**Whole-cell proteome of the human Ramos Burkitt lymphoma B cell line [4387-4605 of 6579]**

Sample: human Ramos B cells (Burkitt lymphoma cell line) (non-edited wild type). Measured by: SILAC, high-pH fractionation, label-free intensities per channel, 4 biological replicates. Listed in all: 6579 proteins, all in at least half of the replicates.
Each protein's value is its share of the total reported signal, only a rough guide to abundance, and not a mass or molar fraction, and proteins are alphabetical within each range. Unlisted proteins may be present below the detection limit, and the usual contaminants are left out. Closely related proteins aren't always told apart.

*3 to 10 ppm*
Gene,Name
AAGAB,Alpha- and gamma-adaptin-binding protein p34
ABCB8,Mitochondrial potassium channel ATP-binding subunit
ABHD12,Lysophosphatidylserine lipase ABHD12
ACBD5,Acyl-CoA-binding domain-containing protein 5
ACOT8,Acyl-coenzyme A thioesterase 8
ACTR6,Actin-related protein 6
ADD3,Gamma-adducin
ADO,2-aminoethanethiol dioxygenase
AFF4,AF4/FMR2 family member 4
AMDHD2,N-acetylglucosamine-6-phosphate deacetylase
AP1G2,AP-1 complex subunit gamma-like 2
APOO,MICOS complex subunit MIC26
ARID4B,AT-rich interactive domain-containing protein 4B
ARL14EP,ARL14 effector protein
ARL15,ADP-ribosylation factor-like protein 15
ARPP19,cAMP-regulated phosphoprotein 19
ATF7,Cyclic AMP-dependent transcription factor ATF-7
ATG101,Autophagy-related protein 101
ATP13A3,Polyamine-transporting ATPase 13A3
B4GALT1,"Beta-1,4-galactosyltransferase 1"
B4GALT3,"Beta-1,4-galactosyltransferase 3"
BET1L,BET1-like protein
BLK,Tyrosine-protein kinase Blk
BLOC1S5,Biogenesis of lysosome-related organelles complex 1 subunit 5
BORCS6,BLOC-1-related complex subunit 6
BRCA1,Breast cancer type 1 susceptibility protein
BRD1,Bromodomain-containing protein 1
BRD9,Bromodomain-containing protein 9
BRMS1,Breast cancer metastasis-suppressor 1
BTN2A1,Butyrophilin subfamily 2 member A1
CASK,Peripheral plasma membrane protein CASK
CASP10,Caspase-10
CCDC186,Coiled-coil domain-containing protein 186
CCNH,Cyclin-H
CD63,CD63 antigen
CD72,B-cell differentiation antigen CD72
CDC26,Anaphase-promoting complex subunit CDC26
CDCA5,Sororin
CDK17,Cyclin-dependent kinase 17
CENPB,Major centromere autoantigen B
CENPN,Centromere protein N
CFDP1,Craniofacial development protein 1
CHCHD5,Coiled-coil-helix-coiled-coil-helix domain-containing protein 5
CHMP4A,Charged multivesicular body protein 4a
CNST,Consortin
COA6,Cytochrome c oxidase assembly factor 6 homolog
COMMD6,COMM domain-containing protein 6
COMMD7,COMM domain-containing protein 7
COMTD1,Catechol O-methyltransferase domain-containing protein 1
COX19,Cytochrome c oxidase assembly protein COX19
CPD,Carboxypeptidase D
CPEB4,Cytoplasmic polyadenylation element-binding protein 4
CRELD2,Protein disulfide isomerase CRELD2
CTSA,Lysosomal protective protein
DGCR8,Microprocessor complex subunit DGCR8
DGLUCY,"D-glutamate cyclase, mitochondrial"
DHRS1,Dehydrogenase/reductase SDR family member 1
DIPK2A,Divergent protein kinase domain 2A
DNAJB12,DnaJ homolog subfamily B member 12
DOCK11,Dedicator of cytokinesis protein 11
DTNBP1,Dysbindin
DUS2,tRNA-dihydrouridine(20) synthase [NAD(P)+]-like
DYM,Dymeclin
EBF1/EBF3,Transcription factor COE1
ECD,Protein ecdysoneless homolog
EIF4E2,Eukaryotic translation initiation factor 4E type 2
ELMOD2,ELMO domain-containing protein 2
EMSY,BRCA2-interacting transcriptional repressor EMSY
FAM120B,Constitutive coactivator of peroxisome proliferator-activated receptor gamma
FANCG,Fanconi anemia group G protein
FCHSD2,F-BAR and double SH3 domains protein 2
FMC1,Protein FMC1 homolog
FPGS,"Folylpolyglutamate synthase, mitochondrial"
GCSH,"Glycine cleavage system H protein, mitochondrial"
GDAP1,Ganglioside-induced differentiation-associated protein 1
GDPD1,Lysophospholipase D GDPD1
GEMIN6,Gem-associated protein 6
GEMIN7,Gem-associated protein 7
GHITM,Growth hormone-inducible transmembrane protein
GNPDA2,Glucosamine-6-phosphate deaminase 2
GTF2H2C/GTF2H2,General transcription factor IIH subunit 2-like protein
GTF2H3,General transcription factor IIH subunit 3
GTF2H4,General transcription factor IIH subunit 4
HAUS2,HAUS augmin-like complex subunit 2
HPSE,Heparanase
HSF1,Heat shock factor protein 1
IFIH1,Interferon-induced helicase C domain-containing protein 1
INIP,SOSS complex subunit C
INTS12,Integrator complex subunit 12
IRF2BP2,Interferon regulatory factor 2-binding protein 2
KANSL1,KAT8 regulatory NSL complex subunit 1
KHK,Ketohexokinase
KIAA1143,Uncharacterized protein KIAA1143
KIN,DNA/RNA-binding protein KIN17
KNSTRN,Small kinetochore-associated protein
LPCAT3,Lysophospholipid acyltransferase 5
MAN1B1,"Endoplasmic reticulum mannosyl-oligosaccharide 1,2-alpha-mannosidase"
MAP2K6,Dual specificity mitogen-activated protein kinase kinase 6
MAP3K4,Mitogen-activated protein kinase kinase kinase 4
MAPKAPK5,MAP kinase-activated protein kinase 5
MARK3,MAP/microtubule affinity-regulating kinase 3
MAU2,MAU2 chromatid cohesion factor homolog
MED12,Mediator of RNA polymerase II transcription subunit 12
METTL2B/METTL2A,tRNA N(3)-cytidine methyltransferase METTL2B
MEX3D,RNA-binding protein MEX3D
MGA,MAX gene-associated protein
MITD1,MIT domain-containing protein 1
MOB3A,MOB kinase activator 3A
MORF4L1,Mortality factor 4-like protein 1
MRGBP,MRG/MORF4L-binding protein
MROH1,Maestro heat-like repeat-containing protein family member 1
MSL3,MSL complex subunit 3
MT-ND5,NADH-ubiquinone oxidoreductase chain 5
MTMR9,Myotubularin-related protein 9
N4BP1,NEDD4-binding protein 1
NAA40,N-alpha-acetyltransferase 40
NDE1,Nuclear distribution protein nudE homolog 1
NDUFAF5,"Arginine-hydroxylase NDUFAF5, mitochondrial"
NEK7,Serine/threonine-protein kinase Nek7
NFKBIB,NF-kappa-B inhibitor beta
NFYB,Nuclear transcription factor Y subunit beta
NME7,Nucleoside diphosphate kinase homolog 7
NPTN,Neuroplastin
NUDT3,Diphosphoinositol polyphosphate phosphohydrolase 1
ORC6,Origin recognition complex subunit 6
OXR1,Oxidation resistance protein 1
PAN3,PAN2-PAN3 deadenylation complex subunit PAN3
PARG,Poly(ADP-ribose) glycohydrolase
PAWR,PRKC apoptosis WT1 regulator protein
PAXX,Protein PAXX
PEX6,Peroxisomal ATPase PEX6
PHF10,PHD finger protein 10
PIGU,GPI-anchor transamidase component PIGU
PLD3,5'-3' exonuclease PLD3
PNISR,Arginine/serine-rich protein PNISR
PNKD,Probable thioesterase PNKD
POMK,Protein O-mannose kinase
PPP1R21,Protein phosphatase 1 regulatory subunit 21
PRKD3,Serine/threonine-protein kinase D3
PRMT7,Protein arginine N-methyltransferase 7
PRMT9,Protein arginine N-methyltransferase 9
PRR12,Proline-rich protein 12
PSMC3IP,Homologous-pairing protein 2 homolog
PTMS,Parathymosin
PTPMT1,Phosphatidylglycerophosphatase and protein-tyrosine phosphatase 1
PTPRCAP,Protein tyrosine phosphatase receptor type C-associated protein
RAB37,Ras-related protein Rab-37
RANBP10,Ran-binding protein 10
RASA2,Ras GTPase-activating protein 2
RBCK1,RanBP-type and C3HC4-type zinc finger-containing protein 1
REEP4,Receptor expression-enhancing protein 4
RHBDF2,Inactive rhomboid protein 2
RIPK2,Receptor-interacting serine/threonine-protein kinase 2
RNASEH1,Ribonuclease H1
RNPC3,RNA-binding region-containing protein 3
ROMO1,Reactive oxygen species modulator 1
RPS19BP1,Active regulator of SIRT1
RPS6KA4,Ribosomal protein S6 kinase alpha-4
RXRB,Retinoic acid receptor RXR-beta
SDCBP,Syntenin-1
SDE2,Splicing regulator SDE2
SDR39U1,Epimerase family protein SDR39U1
SEC22A,Vesicle-trafficking protein SEC22a
SELENOI,Ethanolaminephosphotransferase 1
SENP1,Sentrin-specific protease 1
SEPTIN3,Neuronal-specific septin-3
SETD1A,Histone-lysine N-methyltransferase SETD1A
SHCBP1,SHC SH2 domain-binding protein 1
SHKBP1,SH3KBP1-binding protein 1
SLAMF1,Signaling lymphocytic activation molecule
SLBP,Histone RNA hairpin-binding protein
SLC25A15,Mitochondrial ornithine transporter 1
SLC2A6,"Solute carrier family 2, facilitated glucose transporter member 6"
SNUPN,Snurportin-1
SP1,Transcription factor Sp1
SP140,Nuclear body protein SP140
SPECC1L,Cytospin-A
SPRYD3,SPRY domain-containing protein 3
SPRYD7,SPRY domain-containing protein 7
SREBF2,Sterol regulatory element-binding protein 2
SRPK2,SRSF protein kinase 2
SURF1,Surfeit locus protein 1
SYF2,Pre-mRNA-splicing factor SYF2
TAF7,Transcription initiation factor TFIID subunit 7
TDRD7,Tudor domain-containing protein 7
TFDP1,Transcription factor Dp-1
TIMM22,Mitochondrial import inner membrane translocase subunit Tim22
TIMM29,Mitochondrial import inner membrane translocase subunit Tim29
TMEM126B,"Complex I assembly factor TMEM126B, mitochondrial"
TMF1,TATA element modulatory factor
TMUB1,Transmembrane and ubiquitin-like domain-containing protein 1
TNFAIP2,Tumor necrosis factor alpha-induced protein 2
TNRC6B,Trinucleotide repeat-containing gene 6B protein
TOR3A,Torsin-3A
TRIM14,Tripartite motif-containing protein 14
TRMT13,tRNA:m(4)X modification enzyme TRM13 homolog
TRMU,Mitochondrial tRNA-specific 2-thiouridylase 1
TSC2,Tuberin
TUT1,Speckle targeted PIP5K1A-regulated poly(A) polymerase
TYK2,Non-receptor tyrosine-protein kinase TYK2
UBAC1,Ubiquitin-associated domain-containing protein 1
UEVLD,Ubiquitin-conjugating enzyme E2 variant 3
URM1,Ubiquitin-related modifier 1
USF1,Upstream stimulatory factor 1
UTRN,Utrophin
VEZT,Vezatin
VMP1,Vacuole membrane protein 1
VPS72,Vacuolar protein sorting-associated protein 72 homolog
VPS8,Vacuolar protein sorting-associated protein 8 homolog
WDR54,WD repeat-containing protein 54
WWP2,NEDD4-like E3 ubiquitin-protein ligase WWP2
XPR1,Solute carrier family 53 member 1
YEATS2,YEATS domain-containing protein 2
ZDHHC5,Palmitoyltransferase ZDHHC5
ZFP91,E3 ubiquitin-protein ligase ZFP91
ZNF143,Zinc finger protein 143
ZNF280C,Zinc finger protein 280C
ZNF687,Zinc finger protein 687
ZNF787,Zinc finger protein 787